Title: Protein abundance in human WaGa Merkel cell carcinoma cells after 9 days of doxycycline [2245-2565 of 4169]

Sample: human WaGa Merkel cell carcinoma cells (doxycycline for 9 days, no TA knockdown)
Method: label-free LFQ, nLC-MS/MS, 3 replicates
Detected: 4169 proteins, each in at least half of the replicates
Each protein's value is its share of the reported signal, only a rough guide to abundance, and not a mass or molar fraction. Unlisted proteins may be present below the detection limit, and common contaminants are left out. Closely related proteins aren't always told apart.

PTPRG – Receptor-type tyrosine-protein phosphatase gamma — 38 ppm
CDC42BPB – Serine/threonine-protein kinase MRCK beta — 38 ppm
WDR77 – Methylosome protein WDR77 — 38 ppm
DECR1 – 2,4-dienoyl-CoA reductase [(3E)-enoyl-CoA-producing], mitochondrial — 38 ppm
TOM1L2 – TOM1-like protein 2 — 38 ppm
UBE4B – Ubiquitin conjugation factor E4 B — 37 ppm
NUP88 – Nuclear pore complex protein Nup88 — 37 ppm
VPS50 – Syndetin — 37 ppm
YTHDF2 – YTH domain-containing family protein 2 — 37 ppm
ATM – Serine-protein kinase ATM — 37 ppm
STARD10 – START domain-containing protein 10 — 37 ppm
PRIM1 – DNA primase small subunit — 37 ppm
HYPK – Huntingtin-interacting protein K — 37 ppm
DENND4C – DENN domain-containing protein 4C — 37 ppm
PRPF39 – Pre-mRNA-processing factor 39 — 37 ppm
ZKSCAN1 – Zinc finger protein with KRAB and SCAN domains 1 — 37 ppm
LARP4B – La-related protein 4B — 37 ppm
BCCIP – BRCA2 and CDKN1A-interacting protein — 37 ppm
ATP1B3 – Sodium/potassium-transporting ATPase subunit beta-3 — 37 ppm
TSEN34 – tRNA-splicing endonuclease subunit Sen34 — 37 ppm
DCAF1 – DDB1- and CUL4-associated factor 1 — 37 ppm
RBM24/RBM38 – RNA-binding protein 24 — 37 ppm
B3GAT3 – Galactosylgalactosylxylosylprotein 3-beta-glucuronosyltransferase 3 — 37 ppm
WAC – WW domain-containing adapter protein with coiled-coil — 37 ppm
NDRG3 – Protein NDRG3 — 37 ppm
SLC16A1 – Monocarboxylate transporter 1 — 37 ppm
RPL7L1 – Ribosomal protein uL30-like — 37 ppm
C8orf82 – UPF0598 protein C8orf82 — 37 ppm
MED24 – Mediator of RNA polymerase II transcription subunit 24 — 37 ppm
HEXIM1 – Protein HEXIM1 — 37 ppm
TIAL1 – Nucleolysin TIAR — 37 ppm
POLA2 – DNA polymerase alpha subunit B — 36 ppm
NDUFB8 – NADH dehydrogenase [ubiquinone] 1 beta subcomplex subunit 8, mitochondrial — 36 ppm
GOLGA4 – Golgin subfamily A member 4 — 36 ppm
ANAPC1 – Anaphase-promoting complex subunit 1 — 36 ppm
RBBP5 – Retinoblastoma-binding protein 5 — 36 ppm
CDKN2AIPNL – CDKN2AIP N-terminal-like protein — 36 ppm
GABARAPL2 – Gamma-aminobutyric acid receptor-associated protein-like 2 — 36 ppm
NR2F6 – Nuclear receptor subfamily 2 group F member 6 — 36 ppm
MAP2 – Microtubule-associated protein 2 — 36 ppm
DCUN1D1 – DCN1-like protein 1 — 36 ppm
FASTKD2 – FAST kinase domain-containing protein 2, mitochondrial — 36 ppm
PAK1IP1 – p21-activated protein kinase-interacting protein 1 — 36 ppm
MRPS28 – Small ribosomal subunit protein bS1m — 36 ppm
MRPS31 – Small ribosomal subunit protein mS31 — 36 ppm
RMND5A – E3 ubiquitin-protein transferase RMND5A — 36 ppm
PELO – Protein pelota homolog — 36 ppm
FKBP8 – Peptidyl-prolyl cis-trans isomerase FKBP8 — 36 ppm
MACROD2 – ADP-ribose glycohydrolase MACROD2 — 36 ppm
CASP3 – Caspase-3 — 36 ppm
LONRF2 – LON peptidase N-terminal domain and RING finger protein 2 — 36 ppm
GATAD2B – Transcriptional repressor p66-beta — 36 ppm
EDIL3 – EGF-like repeat and discoidin I-like domain-containing protein 3 — 36 ppm
TBC1D9B – TBC1 domain family member 9B — 36 ppm
VPS28 – Vacuolar protein sorting-associated protein 28 homolog — 36 ppm
RPP40 – Ribonuclease P protein subunit p40 — 36 ppm
PDP1 – [Pyruvate dehydrogenase [acetyl-transferring]]-phosphatase 1, mitochondrial — 35 ppm
HEATR3 – HEAT repeat-containing protein 3 — 35 ppm
ATP6AP1 – V-type proton ATPase subunit S1 — 35 ppm
YTHDC1 – YTH domain-containing protein 1 — 35 ppm
MTCL3 – Microtubule cross-linking factor 3 — 35 ppm
MRPL38 – Large ribosomal subunit protein mL38 — 35 ppm
ATP6V1D – V-type proton ATPase subunit D — 35 ppm
STAG1 – Cohesin subunit SA-1 — 35 ppm
DHFR – Dihydrofolate reductase — 35 ppm
FASTKD5 – FAST kinase domain-containing protein 5, mitochondrial — 35 ppm
VPS52 – Vacuolar protein sorting-associated protein 52 homolog — 35 ppm
PPIG – Peptidyl-prolyl cis-trans isomerase G — 35 ppm
FOXRED1 – FAD-dependent oxidoreductase domain-containing protein 1 — 35 ppm
SOD2 – Superoxide dismutase [Mn], mitochondrial — 35 ppm
UQCR10 – Cytochrome b-c1 complex subunit 9 — 35 ppm
THNSL1 – Threonine synthase-like 1 — 35 ppm
ZMYM3 – Zinc finger MYM-type protein 3 — 35 ppm
NDUFB5 – NADH dehydrogenase [ubiquinone] 1 beta subcomplex subunit 5, mitochondrial — 35 ppm
SLC35A4 – SLC35A4 upstream open reading frame protein — 35 ppm
PHF2 – Lysine-specific demethylase PHF2 — 35 ppm
TELO2 – Telomere length regulation protein TEL2 homolog — 35 ppm
MAPRE2 – Microtubule-associated protein RP/EB family member 2 — 35 ppm
MCMBP – Mini-chromosome maintenance complex-binding protein — 35 ppm
LYPLA2 – Acyl-protein thioesterase 2 — 35 ppm
KNTC1 – Kinetochore-associated protein 1 — 35 ppm
PCSK1N – ProSAAS — 35 ppm
CLPX – ATP-dependent clpX-like chaperone, mitochondrial — 35 ppm
VPS51 – Vacuolar protein sorting-associated protein 51 homolog — 34 ppm
USP13 – Ubiquitin carboxyl-terminal hydrolase 13 — 34 ppm
PLEKHA5 – Pleckstrin homology domain-containing family A member 5 — 34 ppm
ATOX1 – Copper transport protein ATOX1 — 34 ppm
ARMC8 – Armadillo repeat-containing protein 8 — 34 ppm
NDUFAF4 – NADH dehydrogenase [ubiquinone] 1 alpha subcomplex assembly factor 4 — 34 ppm
YJU2 – Splicing factor YJU2 — 34 ppm
EP300/CREBBP – Histone acetyltransferase p300 — 34 ppm
ORC4 – Origin recognition complex subunit 4 — 34 ppm
NDUFA6 – NADH dehydrogenase [ubiquinone] 1 alpha subcomplex subunit 6 — 34 ppm
DNAJC9 – DnaJ homolog subfamily C member 9 — 34 ppm
PSMG2 – Proteasome assembly chaperone 2 — 34 ppm
NUP58 – Nucleoporin p58/p45 — 34 ppm
MFF – Mitochondrial fission factor — 34 ppm
VPS36 – Vacuolar protein-sorting-associated protein 36 — 34 ppm
ASF1A – Histone chaperone ASF1A — 34 ppm
CEBPZ – CCAAT/enhancer-binding protein zeta — 34 ppm
MAP4K5 – Mitogen-activated protein kinase kinase kinase kinase 5 — 34 ppm
EMD – Emerin — 34 ppm
TERF2 – Telomeric repeat-binding factor 2 — 34 ppm
DPF2 – Zinc finger protein ubi-d4 — 34 ppm
AP3B1 – AP-3 complex subunit beta-1 — 34 ppm
IDH3G – Isocitrate dehydrogenase [NAD] subunit gamma, mitochondrial — 34 ppm
ADRM1 – Proteasomal ubiquitin receptor ADRM1 — 34 ppm
GCDH – Glutaryl-CoA dehydrogenase, mitochondrial — 34 ppm
PCID2 – PCI domain-containing protein 2 — 34 ppm
TFAP2B – Transcription factor AP-2-beta — 34 ppm
PDE6D – Retinal rod rhodopsin-sensitive cGMP 3',5'-cyclic phosphodiesterase subunit delta — 34 ppm
BACC1 – BPTF-associated chromatin complex component 1 — 34 ppm
SCAMP3 – Secretory carrier-associated membrane protein 3 — 34 ppm
COX6C – Cytochrome c oxidase subunit 6C — 34 ppm
ATAD1 – Outer mitochondrial transmembrane helix translocase — 34 ppm
SEC61A1 – Protein transport protein Sec61 subunit alpha isoform 1 — 33 ppm
NDUFA4 – Cytochrome c oxidase subunit NDUFA4 — 33 ppm
RAB5B – Ras-related protein Rab-5B — 33 ppm
RRAGA – Ras-related GTP-binding protein A — 33 ppm
PM20D2 – Xaa-Arg dipeptidase — 33 ppm
SPRYD4 – SPRY domain-containing protein 4 — 33 ppm
GSE1 – Genetic suppressor element 1 — 33 ppm
PFDN4 – Prefoldin subunit 4 — 33 ppm
SEL1L – Protein sel-1 homolog 1 — 33 ppm
GNAI3 – Guanine nucleotide-binding protein G(i) subunit alpha-3 — 33 ppm
LSM6 – U6 snRNA-associated Sm-like protein LSm6 — 33 ppm
PLOD3 – Multifunctional procollagen lysine hydroxylase and glycosyltransferase LH3 — 33 ppm
FRG1 – Protein FRG1 — 33 ppm
ADD1 – Alpha-adducin — 33 ppm
PKD1 – Polycystin-1 — 33 ppm, seen in 2 of 3
APPL1 – DCC-interacting protein 13-alpha — 33 ppm
CERS2 – Ceramide synthase 2 — 33 ppm
KDM4B – Lysine-specific demethylase 4B — 33 ppm
URB1 – Nucleolar pre-ribosomal-associated protein 1 — 33 ppm
MED16 – Mediator of RNA polymerase II transcription subunit 16 — 33 ppm
NUDT1 – Oxidized purine nucleoside triphosphate hydrolase — 33 ppm
TMED5 – Transmembrane emp24 domain-containing protein 5 — 33 ppm
MMAB – Corrinoid adenosyltransferase MMAB — 33 ppm
MRPL49 – Large ribosomal subunit protein mL49 — 33 ppm
PDK1 – [Pyruvate dehydrogenase (acetyl-transferring)] kinase isozyme 1, mitochondrial — 33 ppm
RELCH – RAB11-binding protein RELCH — 33 ppm
ORC2 – Origin recognition complex subunit 2 — 33 ppm
NDUFS4 – NADH dehydrogenase [ubiquinone] iron-sulfur protein 4, mitochondrial — 33 ppm
SMAD4 – Mothers against decapentaplegic homolog 4 — 33 ppm
MRPL10 – Large ribosomal subunit protein uL10m — 33 ppm
LRPAP1 – Alpha-2-macroglobulin receptor-associated protein — 33 ppm
DNPH1 – 5-hydroxymethyl-dUMP N-hydrolase — 33 ppm
ARHGAP5 – Rho GTPase-activating protein 5 — 33 ppm
GCSH – Glycine cleavage system H protein, mitochondrial — 32 ppm
ISOC1 – Isochorismatase domain-containing protein 1 — 32 ppm
UROD – Uroporphyrinogen decarboxylase — 32 ppm
ELP2 – Elongator complex protein 2 — 32 ppm
CIAPIN1 – Anamorsin — 32 ppm
KATNAL2 – Katanin p60 ATPase-containing subunit A-like 2 — 32 ppm, seen in 2 of 3
GTF3C3 – General transcription factor 3C polypeptide 3 — 32 ppm
ANAPC7 – Anaphase-promoting complex subunit 7 — 32 ppm
C11orf54 – Ester hydrolase C11orf54 — 32 ppm
RRP9 – U3 small nucleolar RNA-interacting protein 2 — 32 ppm
ERC1 – ELKS/Rab6-interacting/CAST family member 1 — 32 ppm
PPP4R2 – Serine/threonine-protein phosphatase 4 regulatory subunit 2 — 32 ppm
FLYWCH2 – FLYWCH family member 2 — 32 ppm
HSBP1 – Heat shock factor-binding protein 1 — 32 ppm
UBQLN2 – Ubiquilin-2 — 32 ppm
BCL2L13 – Bcl-2-like protein 13 — 32 ppm
MRPS7 – Small ribosomal subunit protein uS7m — 32 ppm
PRIM2 – DNA primase large subunit — 32 ppm
CHN1 – N-chimaerin — 32 ppm
CDIPT – CDP-diacylglycerol--inositol 3-phosphatidyltransferase — 32 ppm
VPS16 – Vacuolar protein sorting-associated protein 16 homolog — 32 ppm
ASCC1 – Activating signal cointegrator 1 complex subunit 1 — 32 ppm
MTX1 – Metaxin-1 — 32 ppm
EP400 – E1A-binding protein p400 — 32 ppm
MFAP1 – Microfibrillar-associated protein 1 — 31 ppm
NDUFS8 – NADH dehydrogenase [ubiquinone] iron-sulfur protein 8, mitochondrial — 31 ppm
NCBP2 – Nuclear cap-binding protein subunit 2 — 31 ppm
SYNJ2BP – Synaptojanin-2-binding protein — 31 ppm
FAM177A1 – Protein FAM177A1 — 31 ppm
DPM1 – Dolichol-phosphate mannosyltransferase subunit 1 — 31 ppm
NDUFB1 – NADH dehydrogenase [ubiquinone] 1 beta subcomplex subunit 1 — 31 ppm
INTS7 – Integrator complex subunit 7 — 31 ppm
TXNL4A – Thioredoxin-like protein 4A — 31 ppm
TRIP11 – Thyroid receptor-interacting protein 11 — 31 ppm
RPS6KA3 – Ribosomal protein S6 kinase alpha-3 — 31 ppm
MYCBP – c-Myc-binding protein — 31 ppm
IVD – Isovaleryl-CoA dehydrogenase, mitochondrial — 31 ppm
ATXN3 – Ataxin-3 — 31 ppm
SAP30BP – SAP30-binding protein — 31 ppm
NTMT1 – N-terminal Xaa-Pro-Lys N-methyltransferase 1 — 31 ppm
DHX8 – ATP-dependent RNA helicase DHX8 — 31 ppm
MOB4 – MOB-like protein phocein — 31 ppm
GLYR1 – Cytokine-like nuclear factor N-PAC — 31 ppm
LIMA1 – LIM domain and actin-binding protein 1 — 31 ppm
FOXK1 – Forkhead box protein K1 — 31 ppm
GSS – Glutathione synthetase — 31 ppm
RABGAP1 – Rab GTPase-activating protein 1 — 31 ppm
ABI1 – Abl interactor 1 — 31 ppm
NFIC – Nuclear factor 1 C-type — 31 ppm
MYO1D – Unconventional myosin-Id — 31 ppm
INTS5 – Integrator complex subunit 5 — 31 ppm
MYL1/MYL3 – Myosin light chain 1/3, skeletal muscle isoform — 31 ppm
PIGT – GPI-anchor transamidase component PIGT — 31 ppm
DDAH2 – Putative hydrolase DDAH2 — 30 ppm
LEMD3 – Inner nuclear membrane protein Man1 — 30 ppm
DERA – Deoxyribose-phosphate aldolase — 30 ppm
CD9 – CD9 antigen — 30 ppm
RCOR2 – REST corepressor 2 — 30 ppm
TPX2 – Targeting protein for Xklp2 — 30 ppm
TOMM34 – Mitochondrial import receptor subunit TOM34 — 30 ppm
NUP37 – Nucleoporin Nup37 — 30 ppm
HIKESHI – Protein Hikeshi — 30 ppm
RBP7 – Retinoid-binding protein 7 — 30 ppm
LYRM2 – LYR motif-containing protein 2 — 30 ppm
MRPL45 – Large ribosomal subunit protein mL45 — 30 ppm
CUX1 – Protein CASP — 30 ppm
PKP2 – Plakophilin-2 — 30 ppm
RUFY1 – RUN and FYVE domain-containing protein 1 — 30 ppm
AHCTF1 – Protein ELYS — 30 ppm
PAXBP1 – PAX3- and PAX7-binding protein 1 — 30 ppm
GTPBP4 – GTP-binding protein 4 — 30 ppm
RANBP6 – Ran-binding protein 6 — 30 ppm
SEC23IP – SEC23-interacting protein — 30 ppm
DHX29 – ATP-dependent RNA helicase DHX29 — 30 ppm
MIX23 – Protein MIX23 — 30 ppm
SSU72 – RNA polymerase II subunit A C-terminal domain phosphatase SSU72 — 30 ppm
XRN1 – 5'-3' exoribonuclease 1 — 30 ppm
ARHGEF7 – Rho guanine nucleotide exchange factor 7 — 30 ppm
HDAC7 – Histone deacetylase 7 — 30 ppm
COQ3 – Ubiquinone biosynthesis O-methyltransferase, mitochondrial — 30 ppm
EEFSEC – Selenocysteine-specific elongation factor — 30 ppm
MOV10 – Helicase MOV-10 — 30 ppm
WDR43 – WD repeat-containing protein 43 — 30 ppm
CKAP2 – Cytoskeleton-associated protein 2 — 30 ppm
RRAGD/RRAGC – Ras-related GTP-binding protein D — 30 ppm
ARID2 – AT-rich interactive domain-containing protein 2 — 30 ppm
SYP – Synaptophysin — 29 ppm, seen in 2 of 3
POLR2D – DNA-directed RNA polymerase II subunit RPB4 — 29 ppm
NOL9 – Polynucleotide 5'-hydroxyl-kinase NOL9 — 29 ppm
TMEM70 – Transmembrane protein 70, mitochondrial — 29 ppm
TRAPPC6B – Trafficking protein particle complex subunit 6B — 29 ppm
TXN2 – Thioredoxin, mitochondrial — 29 ppm
CENPV – Centromere protein V — 29 ppm
EED – Polycomb protein EED — 29 ppm
EXOC2 – Exocyst complex component 2 — 29 ppm
MRPL21 – Large ribosomal subunit protein bL21m — 29 ppm
TXNDC9 – Thioredoxin domain-containing protein 9 — 29 ppm
OTULINL – Inactive ubiquitin thioesterase OTULINL — 29 ppm
URI1 – Unconventional prefoldin RPB5 interactor 1 — 29 ppm
RASA4B/RASA4 – Ras GTPase-activating protein 4B — 29 ppm
EXOC5 – Exocyst complex component 5 — 29 ppm
ZCCHC3 – Zinc finger CCHC domain-containing protein 3 — 29 ppm
EXOSC6 – Exosome complex component MTR3 — 29 ppm
HINT3 – Adenosine 5'-monophosphoramidase HINT3 — 29 ppm
ECSIT – Evolutionarily conserved signaling intermediate in Toll pathway, mitochondrial — 29 ppm
GFM2 – Ribosome-releasing factor 2, mitochondrial — 29 ppm
MORF4L1 – Mortality factor 4-like protein 1 — 29 ppm
STRN – Striatin — 29 ppm
SEPTIN3 – Neuronal-specific septin-3 — 29 ppm
CEP97 – Centrosomal protein of 97 kDa — 29 ppm
PIGK – GPI-anchor transamidase — 29 ppm
PPP6R1 – Serine/threonine-protein phosphatase 6 regulatory subunit 1 — 29 ppm
SAAL1 – Protein SAAL1 — 29 ppm
KRR1 – KRR1 small subunit processome component homolog — 29 ppm
ACTL6B – Actin-like protein 6B — 29 ppm
SLC29A1 – Equilibrative nucleoside transporter 1 — 29 ppm
PTDSS1 – Phosphatidylserine synthase 1 — 29 ppm
PRODH – Proline dehydrogenase 1, mitochondrial — 29 ppm
NBEA – Neurobeachin — 29 ppm
BABAM2 – BRISC and BRCA1-A complex member 2 — 29 ppm
RABGGTA – Geranylgeranyl transferase type-2 subunit alpha — 29 ppm
TNPO3 – Transportin-3 — 29 ppm
SPG7 – Mitochondrial inner membrane m-AAA protease component paraplegin — 28 ppm
RAP2B – Ras-related protein Rap-2b — 28 ppm
FUT8 – Alpha-(1,6)-fucosyltransferase — 28 ppm
DDX47 – Probable ATP-dependent RNA helicase DDX47 — 28 ppm
ZNF346 – Zinc finger protein 346 — 28 ppm
TMOD3 – Tropomodulin-3 — 28 ppm
CLIP2 – CAP-Gly domain-containing linker protein 2 — 28 ppm
OARD1 – ADP-ribose glycohydrolase OARD1 — 28 ppm
MAP2K4 – Dual specificity mitogen-activated protein kinase kinase 4 — 28 ppm
PRRC2C – Protein PRRC2C — 28 ppm
IFT25 – Intraflagellar transport protein 25 homolog — 28 ppm
NOL6 – Nucleolar protein 6 — 28 ppm
MRPL13 – Large ribosomal subunit protein uL13m — 28 ppm
ADPRS – ADP-ribosylhydrolase ARH3 — 28 ppm
PPWD1 – Peptidylprolyl isomerase domain and WD repeat-containing protein 1 — 28 ppm
POLR2K – DNA-directed RNA polymerases I, II, and III subunit RPABC4 — 28 ppm
PCYT1A/PCYT1B – Choline-phosphate cytidylyltransferase A — 28 ppm
ARL2 – ADP-ribosylation factor-like protein 2 — 28 ppm
NIBAN2 – Protein Niban 2 — 28 ppm
TOR1A – Torsin-1A — 28 ppm
ERLIN2 – Erlin-2 — 28 ppm
NPC1 – NPC intracellular cholesterol transporter 1 — 28 ppm
PHF14 – PHD finger protein 14 — 28 ppm
PNPLA8 – Calcium-independent phospholipase A2-gamma — 28 ppm
CD47 – Leukocyte surface antigen CD47 — 28 ppm
NCDN – Neurochondrin — 28 ppm
ARMC6 – Armadillo repeat-containing protein 6 — 28 ppm
C2CD5 – C2 domain-containing protein 5 — 28 ppm
GOLIM4 – Golgi integral membrane protein 4 — 28 ppm
RELA – Transcription factor p65 — 28 ppm
ARFIP1 – Arfaptin-1 — 28 ppm
POGLUT1 – Protein O-glucosyltransferase 1 — 28 ppm
DDRGK1 – DDRGK domain-containing protein 1 — 27 ppm
THOC3 – THO complex subunit 3 — 27 ppm
REEP5 – Receptor expression-enhancing protein 5 — 27 ppm
APIP – Methylthioribulose-1-phosphate dehydratase — 27 ppm
INTS6 – Integrator complex subunit 6 — 27 ppm
RRS1 – Ribosome biogenesis regulatory protein homolog — 27 ppm
BRD3 – Bromodomain-containing protein 3 — 27 ppm
OGFR – Opioid growth factor receptor — 27 ppm
ORC5 – Origin recognition complex subunit 5 — 27 ppm
PUM3 – Pumilio homolog 3 — 27 ppm
MRPS2 – Small ribosomal subunit protein uS2m — 27 ppm
FAM114A2 – Protein FAM114A2 — 27 ppm
GSR – Glutathione reductase, mitochondrial — 27 ppm
GNL3 – Guanine nucleotide-binding protein-like 3 — 27 ppm
ASPSCR1 – Tether containing UBX domain for GLUT4 — 27 ppm
PPID – Peptidyl-prolyl cis-trans isomerase D — 27 ppm
TRMT5 – tRNA (guanine(37)-N(1))-methyltransferase — 27 ppm
NAA35 – N-alpha-acetyltransferase 35, NatC auxiliary subunit — 27 ppm
VPS13A – Intermembrane lipid transfer protein VPS13A — 27 ppm